# Single Ig IL-1-related receptor (Sigirr), Mus musculus

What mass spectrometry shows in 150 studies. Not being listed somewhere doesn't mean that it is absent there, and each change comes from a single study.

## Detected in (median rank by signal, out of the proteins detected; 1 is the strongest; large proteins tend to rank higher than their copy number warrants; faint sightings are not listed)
* small intestine epithelium | rank 600 of 4900 (1 study)
* cerebral microvessels | rank 870 of 2300 (1 study)
* kidney tubules | rank 1400 of 6100 (2 studies, 1300 to 1500)
* hepatoma cells | rank 1800 of 8600 (1 study)
* pancreatic cancer cells | rank 2000 of 7100 (1 study)
* hematopoietic progenitor cells | rank 1900 of 6600 (1 study)
* intestinal epithelial cells | rank 2000 of 7300 (1 study)
* kidney | rank 1900 of 5500 (20 studies, middle half 1600 to 2700)
* colon epithelium (Mus musculus with Citrobacter rodentium) | rank 2000 of 6300 (1 study)
* Th17 cells | rank 1700 of 4600 (2 studies, 1500 to 2000)
* glomerular endothelial cells | rank 1700 of 4000 (1 study)
* Th2 cells | rank 2500 of 7200 (2 studies, 2200 to 2900)
* hepatocytes | rank 2400 of 6600 (3 studies, 1500 to 4100)
* brain endothelial cells | rank 2300 of 5500 (3 studies, 1700 to 2600)
* distal colon | rank 2500 of 6000 (1 study)
* proximal colon | rank 2500 of 5900 (1 study)
* γδT17 cells | rank 2600 of 6100 (1 study)
* Hepa 1-6 cells | rank 2700 of 6100 (2 studies, 2500 to 2800)
* AML12 cells | rank 2600 of 5800 (2 studies, 2600 to 2700)
* glomerulus | rank 2700 of 6100 (3 studies, 2300 to 3000)
* T cells | rank 2700 of 5700 (2 studies, 2300 to 3000)
* bEnd.3 cells | rank 2600 of 5300 (2 studies, 2300 to 2900)
* cytotoxic T cells | rank 2900 of 6600 (5 studies, 2700 to 3400)
* ileum | rank 2800 of 6100 (1 study)
* activated CD4+ T cells | rank 2500 of 4600 (2 studies, 2400 to 2500)
* lymph node T cells | rank 3000 of 7000 (1 study)
* CD4+ T cells | rank 3000 of 7100 (6 studies, 2100 to 4700)
* intestine | rank 3200 of 7800 (2 studies, 3000 to 3500)
* pancreas | rank 3200 of 7400 (2 studies, 2500 to 3900)
* naive CD4+ T cells | rank 2400 of 4200 (2 studies, 2200 to 2700)
* pancreatic cancer organoids | rank 2700 of 5100 (1 study)
* colon epithelial cells | rank 3500 of 7300 (2 studies, 3100 to 3800)
* blood myeloid cells | rank 3200 of 6000 (1 study)
* liver | rank 3300 of 6000 (33 studies, middle half 2900 to 3700)
* kidney glomerulus | rank 4100 of 8800 (1 study)
* MIN6 cells | rank 4000 of 8300 (1 study)
* lung | rank 4000 of 8200 (6 studies, 3700 to 5400)
* CD8+ T cells | rank 3600 of 6800 (10 studies, middle half 3100 to 3800)
* gastric epithelial cells | rank 3000 of 4400 (1 study)
* activated splenocytes | rank 3300 of 5000 (1 study)
* stomach | rank 4000 of 7700 (1 study)
* colon | rank 4200 of 8200 (4 studies, 3300 to 4300)
* Paneth cells | rank 3100 of 4600 (1 study)
* liver sinusoidal endothelial cells | rank 3900 of 6500 (1 study)
* MH22a cells | rank 3900 of 6300 (1 study)
* small intestine | rank 4100 of 6900 (1 study)
* small cell lung cancer cells | rank 4000 of 5700 (1 study)
* brain | rank 5500 of 11000 (1 study)
* bone marrow inflammatory monocytes | rank 4400 of 6700 (1 study)
* spleen | rank 5000 of 8300 (3 studies, 4700 to 5500)
* pancreatic islets | rank 5100 of 8500 (2 studies, 4900 to 5300)
* bone marrow-derived macrophages | rank 5100 of 7800 (1 study)
* forebrain | rank 5300 of 7600 (1 study)
* glomeruli | rank 6100 of 9700 (1 study)

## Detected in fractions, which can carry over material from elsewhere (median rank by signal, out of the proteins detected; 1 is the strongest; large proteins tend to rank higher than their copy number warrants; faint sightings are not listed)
* kidney, integral membranes | rank 420 of 1700 (1 study)
* kidney, extracted fraction | rank 530 of 2300 (1 study)
* kidney, nuclear extract | rank 1000 of 7200 (1 study)
* dermal microvascular endothelial cells, extracellular vesicles | rank 960 of 3300 (1 study)
* small intestinal epithelial cells, membranes | rank 1400 of 6400 (1 study)

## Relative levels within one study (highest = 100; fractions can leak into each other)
* glomerular endothelial cells 100
* kidney 100, lung 15, spleen 6, thymus 6
* kidney 100, liver 44, brain 31
* fractions of 4T1 cells: 2800 g pellet 100, large extracellular vesicles 57, small extracellular vesicles 44, motile vesicles 33, down to blebbisomes 33

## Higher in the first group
* Myc knockout vs control — splenic follicular B cells from mice, sorted and activated in culture with anti-IgM and IL-4 for 24 h — 2× (n=3)
* germ-free vs conventional microbiota — cecum of adult female C57BL/6J mice — 3.3× (n=7)
* day 3 vs day 0 of reprogramming, wild-type — mouse embryonic fibroblasts and early iPSC colonies during reprogramming with Yamanaka factors — quantified only in WT day 3 (n=3)
* differentiated enterocyte-like state (Wnt inhibition with IWP-2) vs crypt-like state (Wnt stimulation with CHIR99021) — mini-gut organoids grown from mouse Lgr5+ intestinal stem cells in Matrigel — 2.6× (n=3)
* differentiated (Wnt inhibition, IWP-2) vs crypt-like (Wnt stimulation, CHIR99021) — mini-gut organoids grown in Matrigel from mouse Lgr5+ intestinal stem cells — 2.6× (n=3)
* 4-OHT-induced Cdk8 deletion (Cdk8/19 knockout) vs ethanol vehicle — small intestinal organoids from VillinCreER T2 Cdk8 flox/flox Cdk19 knockout mice — 1.5× (n=3)
* lanifibranor (30 mg/kg, 21 days) vs vehicle — liver of female Lal-/- (lysosomal acid lipase-deficient) mice — 2.3× (n=4)
* high-fat diet with ethanol in drinking water vs untreated — peptidisc membrane protein library from liver of mice — quantified only in Liver HFD+ethanol (n=3)
* C26 tumour-bearing cachexia vs PBS control, both vehicle-treated — liver of adult male CD2F1 mice — 1.7× (n=4)
* IL-4 vs untreated — cultured primary mouse mast cells — 1.6× (n=4)
* IgE and IL-4 vs untreated — cultured primary mouse mast cells — 2.1× (n=4)
* beta-cell Vps41 knockout vs floxed control — pancreatic islets of female mice — 3.2× (n=3)
* 4 weeks vs 1 week of age — spleen of C57BL/6J mice — 2.2× (n=10)

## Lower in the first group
* activated vs naive — primary B cells from mouse lymph nodes — 3.4× (n=3)
* LPS and IL-4 (24 h) vs naive — CD19+ B cells sorted from lymph nodes of adult C57BL/6 mice — 2.9× (n=3)
* anti-CD40 + IL-4 (40 h) vs naive — B cells purified from lymph nodes of adult C57BL/6 mice — 2.1× (n=3)
* anti-IgM (40 h) vs naive — B cells purified from lymph nodes of adult C57BL/6 mice — 3.1× (n=3)
* anti-IgM + anti-CD40 (40 h) vs naive — B cells purified from lymph nodes of adult C57BL/6 mice — 3× (n=3)
* anti-IgM + anti-CD40 + IL-4 (40 h) vs naive — B cells purified from lymph nodes of adult C57BL/6 mice — 1.8× (n=3)
* anti-IgM + IL-4 (40 h) vs naive — B cells purified from lymph nodes of adult C57BL/6 mice — 1.6× (n=3)
* FOXK1 overexpression vs empty vector, both activated with CD3/CD28 for 24 h — primary CD4+ T cells from mice transduced with a Foxk1 vector vs primary CD4+ T cells from mice transduced with an empty vector — 1.6× (n=4)
* FOXK1 overexpression vs empty vector, both activated with CD3/CD28 for 48 h — primary CD4+ T cells from mice transduced with a Foxk1 vector vs primary CD4+ T cells from mice transduced with an empty vector — 1.6× (n=4)
* CYLD-deficient vs wild-type, day 4 of reprogramming — mouse embryonic fibroblasts and early iPSC colonies during reprogramming with Yamanaka factors — 2.5× (n=3)
* 48 h vs 0 h — mouse embryonic stem cell-derived gastruloids — quantified only in 0 h (n=3)
* 72 h vs 0 h — mouse embryonic stem cell-derived gastruloids — quantified only in 0 h (n=3)
* 96 h vs 0 h — mouse embryonic stem cell-derived gastruloids — quantified only in 0 h (n=3)
* 120 h vs 0 h — mouse embryonic stem cell-derived gastruloids — quantified only in 0 h (n=3)
* Slc33a1 knockout with empty vector vs Slc33a1 cDNA add-back — Slc33a1 knockout KPK mouse lung cancer cells — 1.6× (n=3)
* Slc6a6 (TauT) knockout vs wild type — Lin-negative leukemia stem cells sorted from spleens of leukemic mice — 1.7× (n=5)
* hepatocyte-specific Atg7 knockout vs control — cytoplasmic fraction of livers from 3-month-old C57BL/6 mice — 2.3×
* tirapazamine-resistant subline (kept in 5 µM tirapazamine) vs parental line — mouse MH22a hepatoma cells — 1.7× (n=3)
* 24 h 2D culture of primary hepatocytes vs whole liver — primary hepatocytes isolated from liver of adult male C57BL/6NTac mice and 2D-cultured vs liver of adult male C57BL/6NTac mice — 1.9× (n=8)

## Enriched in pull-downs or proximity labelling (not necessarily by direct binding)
* Tim-3-OST pull-down vs wild-type control pull-down, pervanadate for 120 s — Strep-Tactin pull-downs from expanded primary CD4+ T cells of mice — quantified only in Tim-3 120 s (n=3)

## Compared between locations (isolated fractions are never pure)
* MoVes vs large EVs — extracellular vesicles from mouse 4T1 breast cancer cells — 1.9× lower (n=3)
* brain capillary fraction vs whole brain lysate — Mus musculus — quantified only in brain capillaries (n=4)
* isolated brain endothelial cells vs full brain tissue — Mus musculus — quantified only in Brain endothelial cells (n=4)
* kidney vs brain — Mus musculus — 3.2× higher (n=2)
* kidney vs liver, ZT4 — Mus musculus nuclear extract — 3.1× higher (n=3)
* kidney vs liver, ZT7 — Mus musculus nuclear extract — 5× higher (n=3)
* kidney vs liver, ZT10 — Mus musculus nuclear extract — 3.2× higher (n=3)
* liver vs brain — Mus musculus — 1.4× higher (n=2)
* lung vs kidney — Mus musculus — 7.6× lower (n=3)
* mesangial cells vs endothelial cells — Mus musculus — quantified only in endothelial (n=5)
* podocytes vs endothelial cells — Mus musculus — quantified only in endothelial (n=5)
* TIS vs parental cell lysate — Mus musculus T-cell blasts — 10× higher (n=3)

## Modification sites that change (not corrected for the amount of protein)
* Y401 phosphotyrosine (Q9JLZ8): Fgfr2 lacking exon 18 vs full-length Fgfr2 — mouse NMuMG mammary epithelial cells stably expressing the indicated construct — 1.7× higher (n=3)